# PRMT3, Probable protein arginine N-methyltransferase 3, Arabidopsis thaliana

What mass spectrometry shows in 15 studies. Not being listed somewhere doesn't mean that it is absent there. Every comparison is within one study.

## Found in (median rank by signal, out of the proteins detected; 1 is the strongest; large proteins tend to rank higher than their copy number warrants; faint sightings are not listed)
cultured cells	no. 1600 of 3500 (3 studies, 1300 to 3500)
cell suspension culture	no. 2200 of 4800 (1 study)
seed	no. 3000 of 7800 (1 study)
mature pollen	no. 2400 of 3700 (1 study)
seedling	no. 3200 of 5800 (3 studies, 1700 to 3300)
root	no. 4100 of 7100 (4 studies, 3000 to 5300)

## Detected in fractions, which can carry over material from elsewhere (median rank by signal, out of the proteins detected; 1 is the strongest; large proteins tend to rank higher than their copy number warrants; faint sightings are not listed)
cell suspension culture, soluble fraction	no. 860 of 6000 (1 study)

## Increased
Arabidopsis thaliana suspension cell cultures; phosphate vs phosphate-starved: 2x (n=4)
Arabidopsis thaliana suspension cell cultures; phosphite vs phosphate-starved: 1.6x (n=4)

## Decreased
Arabidopsis thaliana cell suspension cultures; light-grown vs dark-grown: 1.8x (n=4)
Arabidopsis thaliana Col-0 plants; carbon starvation vs control with carbon: 6.4x (n=4)
Arabidopsis thaliana plants; carbon starvation vs control with carbon, in atg7 knockout: 4.9x (n=4)
Arabidopsis thaliana plants; nitrogen starvation vs control with nitrogen, in atg7 knockout: 4.6x (n=4)
Arabidopsis thaliana plants; carbon starvation vs control with carbon, in atg8 nine-gene mutant: 6.2x (n=4)

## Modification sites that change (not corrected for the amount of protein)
S14 and/or S22 phosphorylation (Q0WVD6): Arabidopsis thaliana suspension cell cultures; phosphate vs phosphate-starved: 5.9x higher (n=4)